== FDFT1, Squalene synthase, Sus scrofa ==

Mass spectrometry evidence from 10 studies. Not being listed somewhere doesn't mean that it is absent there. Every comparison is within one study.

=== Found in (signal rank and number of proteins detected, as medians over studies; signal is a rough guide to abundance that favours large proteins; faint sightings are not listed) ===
cecum	#940 of 3500 (1 study)
anterior pituitary cells	#1500 of 6400 (1 study)
stomach fundus	#920 of 2400 (1 study)
oocytes	#860 of 1700 (1 study)
duodenum	#1700 of 3500 (1 study)
granulosa cells	#1600 of 3100 (1 study)
proximal colon	#1800 of 3500 (1 study)
liver	#1900 of 3700 (2 studies, 900 to 2900)
stomach pylorus	#1900 of 3000 (1 study)
pancreatic ductal organoids	#3100 of 8300 (1 study)
distal colon	#1900 of 3200 (1 study)
endometrium	#2400 of 5100 (1 study)

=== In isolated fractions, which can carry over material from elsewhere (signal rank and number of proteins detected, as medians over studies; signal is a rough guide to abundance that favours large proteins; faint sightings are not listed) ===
liver, microsomes	#380 of 1800 (1 study)

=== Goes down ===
360 days vs 60 days of age — backfat of Ningxiang barrow pigs — 1.4x (n=3)